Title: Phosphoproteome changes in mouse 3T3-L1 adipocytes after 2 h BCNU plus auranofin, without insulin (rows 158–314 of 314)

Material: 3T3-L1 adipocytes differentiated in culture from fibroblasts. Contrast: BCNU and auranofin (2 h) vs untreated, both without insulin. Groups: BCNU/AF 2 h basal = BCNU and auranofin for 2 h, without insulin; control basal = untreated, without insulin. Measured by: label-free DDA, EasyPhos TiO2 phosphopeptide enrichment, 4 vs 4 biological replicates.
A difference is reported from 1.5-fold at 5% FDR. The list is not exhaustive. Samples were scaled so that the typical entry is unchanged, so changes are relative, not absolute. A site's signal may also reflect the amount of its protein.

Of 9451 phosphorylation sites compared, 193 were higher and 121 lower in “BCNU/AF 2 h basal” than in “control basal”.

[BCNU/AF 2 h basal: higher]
{"gene": "Wrnip1", "residue": "S77", "accession": "Q91XU0", "protein": "ATPase WRNIP1", "factor": "3-fold", "replicates agreeing": "4/4"}
{"gene": "Plin1", "residue": "S126", "accession": "Q8CGN5", "protein": "Perilipin-1", "factor": "2.9-fold", "replicates agreeing": "4/4"}
{"gene": "Pde3b", "residue": "S274", "accession": "Q61409", "protein": "cGMP-inhibited 3',5'-cyclic phosphodiesterase 3B", "factor": "2.9-fold", "replicates agreeing": "4/4"}
{"gene": "Tns3", "residue": "S370", "accession": "Q5SSZ5", "protein": "Tensin-3", "factor": "2.9-fold", "replicates agreeing": "3/3"}
{"gene": "Apbb2", "residue": "S123", "accession": "Q9DBR4", "protein": "Amyloid beta precursor protein binding family B member 2", "factor": "2.9-fold", "replicates agreeing": "4/4"}
{"gene": "Pcif1", "residue": "T150", "accession": "P59114", "protein": "mRNA (2'-O-methyladenosine-N(6)-)-methyltransferase", "factor": "2.9-fold", "replicates agreeing": "4/4"}
{"gene": "Jpt1", "residue": "S87", "accession": "P97825", "protein": "Jupiter microtubule associated homolog 1", "factor": "2.9-fold", "replicates agreeing": "4/4"}
{"gene": "Fam8a1", "residue": "S27", "accession": "Q3URQ4", "protein": "Family with sequence similarity 8, member A1", "factor": "2.8-fold", "replicates agreeing": "4/4"}
{"gene": "Tom1", "residue": "S180", "accession": "O88746", "protein": "Target of Myb1 membrane trafficking protein", "factor": "2.8-fold", "replicates agreeing": "3/3"}
{"gene": "Plin1", "residue": "S174", "accession": "Q8CGN5", "protein": "Perilipin-1", "factor": "2.8-fold", "replicates agreeing": "4/4"}
{"gene": "Gorasp2", "residue": "S418", "accession": "Q99JX3", "protein": "Golgi reassembly-stacking protein 2", "factor": "2.8-fold", "replicates agreeing": "3/3"}
{"gene": "Stmn1", "residue": "S25", "accession": "P54227", "protein": "Stathmin", "factor": "2.7-fold", "replicates agreeing": "3/3"}
{"gene": "Ppp1r3d", "residue": "S25", "accession": "A2AJW4", "protein": "Protein phosphatase 1 regulatory subunit", "factor": "2.7-fold", "replicates agreeing": "4/4"}
{"gene": "Nup50", "residue": "S234", "accession": "Q9JIH2", "protein": "Nuclear pore complex protein Nup50", "factor": "2.7-fold", "replicates agreeing": "4/4"}
{"gene": "Prkag2", "residue": "T165", "accession": "Q91WG5", "protein": "5'-AMP-activated protein kinase subunit gamma-2", "factor": "2.7-fold", "replicates agreeing": "4/4"}
{"gene": "Hspb1", "residue": "S86", "accession": "P14602", "protein": "Heat shock protein beta-1", "factor": "2.6-fold", "replicates agreeing": "4/4"}
{"gene": "Nbn", "residue": "S58", "accession": "Q9R207", "protein": "Nibrin", "factor": "2.6-fold", "replicates agreeing": "4/4"}
{"gene": "Trps1", "residue": "S216", "accession": "Q925H1", "protein": "Zinc finger transcription factor Trps1", "factor": "2.6-fold", "replicates agreeing": "4/4"}
{"gene": "Spag9", "residue": "T217", "accession": "Q58A65", "protein": "C-Jun-amino-terminal kinase-interacting protein 4", "factor": "2.6-fold", "replicates agreeing": "4/4"}
{"gene": "Zfp36", "residue": "S178", "accession": "P22893", "protein": "mRNA decay activator protein ZFP36", "factor": "2.5-fold", "replicates agreeing": "4/4"}
{"gene": "Pnpla7", "residue": "S379", "accession": "A2AJ88", "protein": "Patatin-like phospholipase domain-containing protein 7", "factor": "2.5-fold", "replicates agreeing": "4/4"}
{"gene": "Mdm2", "residue": "S183", "accession": "P23804", "protein": "E3 ubiquitin-protein ligase Mdm2", "factor": "2.5-fold", "replicates agreeing": "4/4"}
{"gene": "Numa1", "residue": "S270", "accession": "E9Q7G0", "protein": "Nuclear mitotic apparatus protein 1", "factor": "2.5-fold", "replicates agreeing": "4/4"}
{"gene": "Kifap3", "residue": "S60", "accession": "P70188", "protein": "Kinesin-associated protein 3", "factor": "2.5-fold", "replicates agreeing": "4/4"}
{"gene": "Trappc9", "residue": "S953", "accession": "Q3U0M1", "protein": "Trafficking protein particle complex subunit 9", "factor": "2.5-fold", "replicates agreeing": "4/4"}
{"gene": "Arhgap29", "residue": "S920", "accession": "Q8CGF1", "protein": "Rho GTPase-activating protein 29", "factor": "2.5-fold", "replicates agreeing": "4/4"}
{"gene": "Mtdh", "residue": "S297", "accession": "Q80WJ7", "protein": "Protein LYRIC", "factor": "2.4-fold", "replicates agreeing": "4/4"}
{"gene": "Sec16b", "residue": "S34", "accession": "Q91XT4", "protein": "Protein transport protein Sec16B", "factor": "2.4-fold", "replicates agreeing": "4/4"}
{"gene": "Ahnak", "residue": "S3139", "accession": "E9Q616", "protein": "AHNAK nucleoprotein", "factor": "2.4-fold", "replicates agreeing": "4/4"}
{"gene": "Trappc12", "residue": "S338", "accession": "Q8K2L8", "protein": "Trafficking protein particle complex subunit 12", "factor": "2.4-fold", "replicates agreeing": "4/4"}
{"gene": "Mideas", "residue": "S988", "accession": "E9Q2I4", "protein": "Mitotic deacetylase associated SANT domain protein", "factor": "2.4-fold", "replicates agreeing": "4/4"}
{"gene": "Lpin1", "residue": "S468", "accession": "Q91ZP3", "protein": "Phosphatidate phosphatase LPIN1", "factor": "2.4-fold", "replicates agreeing": "3/3"}
{"gene": "Ahnak", "residue": "S178", "accession": "E9Q616", "protein": "AHNAK nucleoprotein", "factor": "2.4-fold", "replicates agreeing": "4/4"}
{"gene": "Toe1", "residue": "S349", "accession": "Q9D2E2", "protein": "Target of EGR1 protein 1", "factor": "2.4-fold", "replicates agreeing": "4/4"}
{"gene": "Arhgef12", "residue": "S1176", "accession": "Q8R4H2", "protein": "Rho guanine nucleotide exchange factor 12", "factor": "2.4-fold", "replicates agreeing": "3/3"}
{"gene": "Pus7", "residue": "S40", "accession": "Q91VU7", "protein": "Pseudouridylate synthase 7 homolog", "factor": "2.4-fold", "replicates agreeing": "3/3"}
{"gene": "Cdyl", "residue": "S203", "accession": "Q9WTK2", "protein": "Chromodomain Y-like protein", "factor": "2.3-fold", "replicates agreeing": "4/4"}
{"gene": "Brwd1", "residue": "S697", "accession": "Q921C3", "protein": "Bromodomain and WD repeat-containing protein 1", "factor": "2.3-fold", "replicates agreeing": "3/3"}
{"gene": "Ulk1", "residue": "S622", "accession": "O70405", "protein": "Serine/threonine-protein kinase ULK1", "factor": "2.3-fold", "replicates agreeing": "4/4"}
{"gene": "Tra2a", "residue": "S237", "accession": "Q6PFR5", "protein": "Transformer-2 protein homolog alpha", "factor": "2.3-fold", "replicates agreeing": "4/4"}
{"gene": "Hydin", "residue": "S1327 and/or T1328", "accession": "Q80W93", "protein": "Hydrocephalus-inducing protein", "factor": "2.3-fold", "replicates agreeing": "2/2"}
{"gene": "Bod1l", "residue": "S1685", "accession": "E9Q6J5", "protein": "Biorientation of chromosomes in cell division protein 1-like 1", "factor": "2.3-fold", "replicates agreeing": "4/4"}
{"gene": "Plin1", "residue": "S130", "accession": "Q8CGN5", "protein": "Perilipin-1", "factor": "2.3-fold", "replicates agreeing": "4/4"}
{"gene": "Ubxn1", "residue": "S199", "accession": "Q922Y1", "protein": "UBX domain-containing protein 1", "factor": "2.3-fold", "replicates agreeing": "3/3"}
{"gene": "Mdm2", "residue": "S163", "accession": "P23804", "protein": "E3 ubiquitin-protein ligase Mdm2", "factor": "2.3-fold", "replicates agreeing": "4/4"}
{"gene": "Hectd4", "residue": "S1530", "accession": "E9Q2E4", "protein": "HECT domain E3 ubiquitin protein ligase 4", "factor": "2.2-fold", "replicates agreeing": "4/4"}
{"gene": "Bicd2", "residue": "S411", "accession": "Q921C5", "protein": "Protein bicaudal D homolog 2", "factor": "2.2-fold", "replicates agreeing": "4/4"}
{"gene": "Igbp1", "residue": "S4", "accession": "Q61249", "protein": "Immunoglobulin-binding protein 1", "factor": "2.2-fold", "replicates agreeing": "4/4"}
{"gene": "Aup1", "residue": "S290", "accession": "P70295", "protein": "Ancient ubiquitous protein 1", "factor": "2.2-fold", "replicates agreeing": "4/4"}
{"gene": "Cic", "residue": "S2299", "accession": "Q924A2", "protein": "Protein capicua homolog", "factor": "2.2-fold", "replicates agreeing": "4/4"}
{"gene": "Arhgef2", "residue": "S646", "accession": "Q60875", "protein": "Rho guanine nucleotide exchange factor 2", "factor": "2.2-fold", "replicates agreeing": "4/4"}
{"gene": "Mavs", "residue": "S152", "accession": "Q8VCF0", "protein": "Mitochondrial antiviral-signaling protein", "factor": "2.2-fold", "replicates agreeing": "4/4"}
{"gene": "Lpin1", "residue": "S472", "accession": "Q91ZP3", "protein": "Phosphatidate phosphatase LPIN1", "factor": "2.2-fold", "replicates agreeing": "4/4"}
{"gene": "Ints12", "residue": "S354", "accession": "Q9D168", "protein": "Integrator complex subunit 12", "factor": "2.2-fold", "replicates agreeing": "4/4"}
{"gene": "Zzef1", "residue": "S1538", "accession": "Q5SSH7", "protein": "Zinc finger ZZ-type and EF-hand domain-containing protein 1", "factor": "2.2-fold", "replicates agreeing": "4/4"}
{"gene": "Htatsf1", "residue": "S388", "accession": "Q8BGC0", "protein": "17S U2 SnRNP complex component HTATSF1", "factor": "2.1-fold", "replicates agreeing": "4/4"}
{"gene": "Atg2b", "residue": "S496", "accession": "Q80XK6", "protein": "Autophagy-related protein 2 homolog B", "factor": "2.1-fold", "replicates agreeing": "4/4"}
{"gene": "Hspa4", "residue": "T540", "accession": "Q61316", "protein": "Heat shock 70 kDa protein 4", "factor": "2.1-fold", "replicates agreeing": "4/4"}
{"gene": "Spg21", "residue": "S304", "accession": "Q9CQC8", "protein": "Maspardin", "factor": "2.1-fold", "replicates agreeing": "4/4"}
{"gene": "Map2k2", "residue": "S23", "accession": "Q63932", "protein": "Dual specificity mitogen-activated protein kinase kinase 2", "factor": "2.1-fold", "replicates agreeing": "4/4"}
{"gene": "Golgb1", "residue": "S507", "accession": "E9QAH1", "protein": "Golgin B1", "factor": "2.1-fold", "replicates agreeing": "4/4"}
{"gene": "Eif2ak2", "residue": "S110", "accession": "Q03963", "protein": "Interferon-induced, double-stranded RNA-activated protein kinase", "factor": "2.1-fold", "replicates agreeing": "4/4"}
{"gene": "Rrn3", "residue": "S42", "accession": "B2RS91", "protein": "RNA polymerase I-specific transcription initiation factor RRN3", "factor": "2.1-fold", "replicates agreeing": "4/4"}
{"gene": "Psmf1", "residue": "S189", "accession": "Q8BHL8", "protein": "Proteasome inhibitor PI31 subunit", "factor": "2.1-fold", "replicates agreeing": "4/4"}
{"gene": "Homer3", "residue": "S159", "accession": "Q99JP6", "protein": "Homer protein homolog 3", "factor": "2-fold", "replicates agreeing": "4/4"}
{"gene": "Mylk", "residue": "S1795", "accession": "Q6PDN3", "protein": "Myosin light chain kinase, smooth muscle", "factor": "2-fold", "replicates agreeing": "4/4"}
{"gene": "Pdzd2", "residue": "S2363", "accession": "E9Q1M1", "protein": "PDZ domain-containing protein 2", "factor": "2-fold", "replicates agreeing": "4/4"}
{"gene": "Zbtb21", "residue": "S439", "accession": "G3X9A3", "protein": "Zinc finger and BTB domain containing 21", "factor": "2-fold", "replicates agreeing": "4/4"}
{"gene": "Srrm2", "residue": "S2224", "accession": "Q8BTI8", "protein": "Serine/arginine repetitive matrix protein 2", "factor": "2-fold", "replicates agreeing": "4/4"}
{"gene": "Tnrc6b", "residue": "S1809", "accession": "Q8BKI2", "protein": "Trinucleotide repeat-containing gene 6B protein", "factor": "2-fold", "replicates agreeing": "4/4"}
{"gene": "Tpd52l2", "residue": "S12", "accession": "Q9CYZ2", "protein": "Tumor protein D54", "factor": "1.9-fold", "replicates agreeing": "4/4"}
{"gene": "Pcm1", "residue": "S435", "accession": "Q9R0L6", "protein": "Pericentriolar material 1 protein", "factor": "1.9-fold", "replicates agreeing": "4/4"}
{"gene": "Champ1", "residue": "S532", "accession": "Q8K327", "protein": "Chromosome alignment-maintaining phosphoprotein 1", "factor": "1.9-fold", "replicates agreeing": "4/4"}
{"gene": "Bcl9l", "residue": "S118", "accession": "Q67FY2", "protein": "B-cell CLL/lymphoma 9-like protein", "factor": "1.9-fold", "replicates agreeing": "4/4"}
{"gene": "Zyx", "residue": "S336", "accession": "Q62523", "protein": "Zyxin", "factor": "1.9-fold", "replicates agreeing": "4/4"}
{"gene": "Lpin1", "residue": "S356", "accession": "Q91ZP3", "protein": "Phosphatidate phosphatase LPIN1", "factor": "1.9-fold", "replicates agreeing": "4/4"}
{"gene": "Tsc22d4", "residue": "S271", "accession": "Q9EQN3", "protein": "TSC22 domain family protein 4", "factor": "1.9-fold", "replicates agreeing": "4/4"}
{"gene": "Tex2", "residue": "S265", "accession": "Q6ZPJ0", "protein": "Testis-expressed protein 2", "factor": "1.9-fold", "replicates agreeing": "4/4"}
{"gene": "Tnks1bp1", "residue": "S911", "accession": "P58871", "protein": "182 kDa tankyrase-1-binding protein", "factor": "1.9-fold", "replicates agreeing": "4/4"}
{"gene": "C2cd5", "residue": "S305", "accession": "Q7TPS5", "protein": "C2 domain-containing protein 5", "factor": "1.9-fold", "replicates agreeing": "3/3"}
{"gene": "Arhgef11", "residue": "T1463", "accession": "E9Q0A3", "protein": "Rho guanine nucleotide exchange factor 11", "factor": "1.9-fold", "replicates agreeing": "4/4"}
{"gene": "Map2k3", "residue": "S218", "accession": "O09110", "protein": "Dual specificity mitogen-activated protein kinase kinase 3", "factor": "1.9-fold", "replicates agreeing": "4/4"}
{"gene": "Ncbp1", "residue": "S22", "accession": "Q3UYV9", "protein": "Nuclear cap-binding protein subunit 1", "factor": "1.9-fold", "replicates agreeing": "4/4"}
{"gene": "Sh3bp5l", "residue": "S30", "accession": "Q99LH9", "protein": "SH3 domain-binding protein 5-like", "factor": "1.9-fold", "replicates agreeing": "4/4"}
{"gene": "Tex2", "residue": "T261", "accession": "Q6ZPJ0", "protein": "Testis-expressed protein 2", "factor": "1.9-fold", "replicates agreeing": "4/4"}
{"gene": "Wdr81", "residue": "S1570", "accession": "Q5ND34", "protein": "WD repeat-containing protein 81", "factor": "1.8-fold", "replicates agreeing": "4/4"}
{"gene": "Tpr", "residue": "T2135", "accession": "F6ZDS4", "protein": "Nucleoprotein TPR", "factor": "1.8-fold", "replicates agreeing": "3/3"}
{"gene": "Nelfe", "residue": "S115", "accession": "P19426", "protein": "Negative elongation factor E", "factor": "1.8-fold", "replicates agreeing": "3/3"}
{"gene": "Ctage5", "residue": "S671", "accession": "H3BKH2", "protein": "Melanoma inhibitory activity protein 2", "factor": "1.8-fold", "replicates agreeing": "4/4"}
{"gene": "Cfl1", "residue": "S3", "accession": "P18760", "protein": "Cofilin-1", "factor": "1.8-fold", "replicates agreeing": "4/4"}
{"gene": "Tnks1bp1", "residue": "S976", "accession": "P58871", "protein": "182 kDa tankyrase-1-binding protein", "factor": "1.8-fold", "replicates agreeing": "4/4"}
{"gene": "Ahnak", "residue": "S136", "accession": "E9Q616", "protein": "AHNAK nucleoprotein", "factor": "1.8-fold", "replicates agreeing": "4/4"}
{"gene": "Rreb1", "residue": "S1629", "accession": "Q3UH06", "protein": "Ras-responsive element-binding protein 1", "factor": "1.8-fold", "replicates agreeing": "3/3"}
{"gene": "Arhgap1", "residue": "S51", "accession": "Q5FWK3", "protein": "Rho GTPase-activating protein 1", "factor": "1.8-fold", "replicates agreeing": "4/4"}
{"gene": "Mideas", "residue": "S456", "accession": "E9Q2I4", "protein": "Mitotic deacetylase associated SANT domain protein", "factor": "1.8-fold", "replicates agreeing": "4/4"}
{"gene": "Herc1", "residue": "S1491", "accession": "E9PZP8", "protein": "HECT-type E3 ubiquitin transferase", "factor": "1.8-fold", "replicates agreeing": "4/4"}
{"gene": "Rab3gap2", "residue": "S448", "accession": "Q8BMG7", "protein": "Rab3 GTPase-activating protein non-catalytic subunit", "factor": "1.8-fold", "replicates agreeing": "4/4"}
{"gene": "Tbc1d15", "residue": "S205", "accession": "Q9CXF4", "protein": "TBC1 domain family member 15", "factor": "1.7-fold", "replicates agreeing": "4/4"}
{"gene": "Ppp1r3d", "residue": "S113", "accession": "A2AJW4", "protein": "Protein phosphatase 1 regulatory subunit", "factor": "1.7-fold", "replicates agreeing": "4/4"}
{"gene": "Svil", "residue": "S227", "accession": "Q8K4L3", "protein": "Supervillin", "factor": "1.7-fold", "replicates agreeing": "4/4"}
{"gene": "Map4k3", "residue": "T458", "accession": "Q99JP0", "protein": "Mitogen-activated protein kinase kinase kinase kinase 3", "factor": "1.7-fold", "replicates agreeing": "4/4"}
{"gene": "Lnpk", "residue": "S411", "accession": "Q7TQ95", "protein": "Endoplasmic reticulum junction formation protein lunapark", "factor": "1.7-fold", "replicates agreeing": "4/4"}
{"gene": "Pds5a", "residue": "S1194", "accession": "Q6A026", "protein": "Sister chromatid cohesion protein PDS5 homolog A", "factor": "1.7-fold", "replicates agreeing": "4/4"}
{"gene": "Sbf1", "residue": "T1137", "accession": "Q6ZPE2", "protein": "Myotubularin-related protein 5", "factor": "1.7-fold", "replicates agreeing": "4/4"}
{"gene": "Oser1", "residue": "S82 and/or S84", "accession": "Q9D722", "protein": "Oxidative stress-responsive serine-rich protein 1", "factor": "1.7-fold", "replicates agreeing": "4/4"}
{"gene": "Nup188", "residue": "S1719", "accession": "Q6ZQH8", "protein": "Nucleoporin NUP188", "factor": "1.7-fold", "replicates agreeing": "4/4"}
{"gene": "Rgcc", "residue": "S97", "accession": "Q9DBX1", "protein": "Regulator of cell cycle RGCC", "factor": "1.6-fold", "replicates agreeing": "4/4"}
{"gene": "Irs1", "residue": "S887", "accession": "P35569", "protein": "Insulin receptor substrate 1", "factor": "1.6-fold", "replicates agreeing": "4/4"}
{"gene": "Eif4b", "residue": "S406", "accession": "Q8BGD9", "protein": "Eukaryotic translation initiation factor 4B", "factor": "1.6-fold", "replicates agreeing": "4/4"}
{"gene": "G6pdx", "residue": "S8", "accession": "Q00612", "protein": "Glucose-6-phosphate 1-dehydrogenase X", "factor": "1.6-fold", "replicates agreeing": "4/4"}
{"gene": "Prrc2a", "residue": "S454", "accession": "Q7TSC1", "protein": "Protein PRRC2A", "factor": "1.6-fold", "replicates agreeing": "4/4"}
{"gene": "Dcaf6", "residue": "S336", "accession": "Q9DC22", "protein": "DDB1- and CUL4-associated factor 6", "factor": "1.6-fold", "replicates agreeing": "4/4"}
{"gene": "Dgat1", "residue": "S17", "accession": "Q9Z2A7", "protein": "Diacylglycerol O-acyltransferase 1", "factor": "1.6-fold", "replicates agreeing": "4/4"}
{"gene": "Gpn1", "residue": "S314", "accession": "Q8VCE2", "protein": "GPN-loop GTPase 1", "factor": "1.5-fold", "replicates agreeing": "4/4"}

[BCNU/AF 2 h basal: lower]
{"gene name": "Pikfyve", "site": "S1753", "protein id": "Q9Z1T6", "name": "1-phosphatidylinositol 3-phosphate 5-kinase", "factor": "1.9-fold", "replicates agreeing": "4/4"}
{"gene name": "Atat1", "site": "S315", "protein id": "Q8K341", "name": "Alpha-tubulin N-acetyltransferase 1", "factor": "1.9-fold", "replicates agreeing": "4/4"}
{"gene name": "Dennd5a", "site": "S1085", "protein id": "Q6PAL8", "name": "DENN domain-containing protein 5A", "factor": "1.9-fold", "replicates agreeing": "4/4"}
{"gene name": "Marcks", "site": "S122", "protein id": "P26645", "name": "Myristoylated alanine-rich C-kinase substrate", "factor": "1.9-fold", "replicates agreeing": "4/4"}
{"gene name": "Gtf3c2", "site": "S163", "protein id": "Q8BL74", "name": "General transcription factor 3C polypeptide 2", "factor": "1.9-fold", "replicates agreeing": "4/4"}
{"gene name": "Dclk1", "site": "S330", "protein id": "Q9JLM8", "name": "Serine/threonine-protein kinase DCLK1", "factor": "1.9-fold", "replicates agreeing": "4/4"}
{"gene name": "Myo18a", "site": "S160", "protein id": "Q9JMH9", "name": "Unconventional myosin-XVIIIa", "factor": "1.9-fold", "replicates agreeing": "3/3"}
{"gene name": "Myo18a", "site": "S164", "protein id": "Q9JMH9", "name": "Unconventional myosin-XVIIIa", "factor": "1.9-fold", "replicates agreeing": "3/3"}
{"gene name": "Ppp1r10", "site": "S570", "protein id": "Q80W00", "name": "Serine/threonine-protein phosphatase 1 regulatory subunit 10", "factor": "1.8-fold", "replicates agreeing": "4/4"}
{"gene name": "Sipa1l1", "site": "S255", "protein id": "Q8C0T5", "name": "Signal-induced proliferation-associated 1-like protein 1", "factor": "1.8-fold", "replicates agreeing": "4/4"}
{"gene name": "Arhgef17", "site": "T695", "protein id": "Q80U35", "name": "Rho guanine nucleotide exchange factor 17", "factor": "1.8-fold", "replicates agreeing": "4/4"}
{"gene name": "Tanc1", "site": "S60", "protein id": "Q0VGY8", "name": "Protein TANC1", "factor": "1.8-fold", "replicates agreeing": "4/4"}
{"gene name": "Cald1", "site": "S248", "protein id": "Q8VCQ8", "name": "Caldesmon 1", "factor": "1.8-fold", "replicates agreeing": "3/3"}
{"gene name": "Stim1", "site": "S575", "protein id": "P70302", "name": "Stromal interaction molecule 1", "factor": "1.8-fold", "replicates agreeing": "4/4"}
{"gene name": "Cnot3", "site": "S299", "protein id": "Q8K0V4", "name": "CCR4-NOT transcription complex subunit 3", "factor": "1.8-fold", "replicates agreeing": "3/3"}
{"gene name": "Arhgap29", "site": "S937", "protein id": "Q8CGF1", "name": "Rho GTPase-activating protein 29", "factor": "1.8-fold", "replicates agreeing": "4/4"}
{"gene name": "Ncam1", "site": "S1005", "protein id": "P13595", "name": "Neural cell adhesion molecule 1", "factor": "1.8-fold", "replicates agreeing": "4/4"}
{"gene name": "Ppp1r12c", "site": "S431", "protein id": "Q3UMT1", "name": "Protein phosphatase 1 regulatory subunit 12C", "factor": "1.8-fold", "replicates agreeing": "4/4"}
{"gene name": "Fam171a1", "site": "S544", "protein id": "A2ATK9", "name": "Family with sequence similarity 171, member A1", "factor": "1.8-fold", "replicates agreeing": "4/4"}
{"gene name": "Mical1", "site": "S781", "protein id": "Q8VDP3", "name": "[F-actin]-monooxygenase MICAL1", "factor": "1.8-fold", "replicates agreeing": "4/4"}
{"gene name": "Bag3", "site": "S270", "protein id": "Q9JLV1", "name": "BAG family molecular chaperone regulator 3", "factor": "1.7-fold", "replicates agreeing": "4/4"}
{"gene name": "Bag3", "site": "S274", "protein id": "Q9JLV1", "name": "BAG family molecular chaperone regulator 3", "factor": "1.7-fold", "replicates agreeing": "4/4"}
{"gene name": "Dock7", "site": "S888", "protein id": "Q8R1A4", "name": "Dedicator of cytokinesis protein 7", "factor": "1.7-fold", "replicates agreeing": "4/4"}
{"gene name": "Ahnak", "site": "S1321", "protein id": "E9Q616", "name": "AHNAK nucleoprotein", "factor": "1.7-fold", "replicates agreeing": "4/4"}
{"gene name": "Glcci1", "site": "S98", "protein id": "Q8K3I9", "name": "Glucocorticoid-induced transcript 1 protein", "factor": "1.7-fold", "replicates agreeing": "3/3"}
{"gene name": "Atxn2", "site": "S593", "protein id": "O70305", "name": "Ataxin-2", "factor": "1.7-fold", "replicates agreeing": "4/4"}
{"gene name": "Farp1", "site": "S892", "protein id": "F8VPU2", "name": "FERM, ARHGEF and pleckstrin domain-containing protein 1", "factor": "1.7-fold", "replicates agreeing": "4/4"}
{"gene name": "Dennd4a", "site": "S732", "protein id": "E9Q8V6", "name": "DENN domain containing 4A", "factor": "1.7-fold", "replicates agreeing": "4/4"}
{"gene name": "Sra1", "site": "S48", "protein id": "Q80VJ2", "name": "Steroid receptor RNA activator 1", "factor": "1.7-fold", "replicates agreeing": "4/4"}
{"gene name": "Rps6kc1", "site": "S850", "protein id": "Q8BLK9", "name": "Ribosomal protein S6 kinase delta-1", "factor": "1.7-fold", "replicates agreeing": "3/3"}
{"gene name": "Cnot2", "site": "S165", "protein id": "Q8C5L3", "name": "CCR4-NOT transcription complex subunit 2", "factor": "1.7-fold", "replicates agreeing": "4/4"}
{"gene name": "Scarf2", "site": "S640", "protein id": "P59222", "name": "Scavenger receptor class F member 2", "factor": "1.6-fold", "replicates agreeing": "4/4"}
{"gene name": "Stim1", "site": "S668", "protein id": "P70302", "name": "Stromal interaction molecule 1", "factor": "1.6-fold", "replicates agreeing": "4/4"}
{"gene name": "Lmna", "site": "S212", "protein id": "P48678", "name": "Prelamin-A/C", "factor": "1.6-fold", "replicates agreeing": "4/4"}
{"gene name": "Agfg1", "site": "S181", "protein id": "Q8K2K6", "name": "Arf-GAP domain and FG repeat-containing protein 1", "factor": "1.6-fold", "replicates agreeing": "4/4"}
{"gene name": "U2surp", "site": "S67", "protein id": "Q6NV83", "name": "U2 snRNP-associated SURP motif-containing protein", "factor": "1.6-fold", "replicates agreeing": "4/4"}
{"gene name": "Cdc42ep1", "site": "S207", "protein id": "Q91W92", "name": "Cdc42 effector protein 1", "factor": "1.6-fold", "replicates agreeing": "4/4"}
{"gene name": "Irs1", "site": "S343", "protein id": "P35569", "name": "Insulin receptor substrate 1", "factor": "1.6-fold", "replicates agreeing": "4/4"}
{"gene name": "Plekho2", "site": "S395", "protein id": "Q8K124", "name": "Pleckstrin homology domain-containing family O member 2", "factor": "1.6-fold", "replicates agreeing": "4/4"}
{"gene name": "Ahnak", "site": "S5504", "protein id": "E9Q616", "name": "AHNAK nucleoprotein", "factor": "1.6-fold", "replicates agreeing": "4/4"}
{"gene name": "Vcl", "site": "S290", "protein id": "Q64727", "name": "Vinculin", "factor": "1.5-fold", "replicates agreeing": "4/4"}
{"gene name": "Arpp19", "site": "S62", "protein id": "P56212", "name": "cAMP-regulated phosphoprotein 19", "factor": "1.5-fold", "replicates agreeing": "4/4"}
{"gene name": "Dclk1", "site": "S332", "protein id": "Q9JLM8", "name": "Serine/threonine-protein kinase DCLK1", "factor": "1.5-fold", "replicates agreeing": "4/4"}